LYS22 (homocitrate synthase), Candida albicans [Q59TC4]

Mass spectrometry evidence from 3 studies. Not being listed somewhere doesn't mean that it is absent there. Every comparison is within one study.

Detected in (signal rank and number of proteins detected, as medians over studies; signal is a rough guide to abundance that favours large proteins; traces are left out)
- cultured cells	rank 450 of 3800 (2 studies, 390 to 510)
- bone marrow-derived macrophages (Mus musculus with Candida albicans)	rank 1000 of 9300 (1 study)

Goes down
- Spider medium vs YNB minimal medium, in Candida albicans SC5314 cells: 10× (n=4)
- gid5 deletion vs wild type, in Candida albicans cells: 2× (n=3)
- gid4 deletion vs wild type, 15 min copper stress, in Candida albicans cells: 1.6× (n=3)
- gid4 deletion vs wild type, 60 min copper stress, in Candida albicans cells: 1.5× (n=2)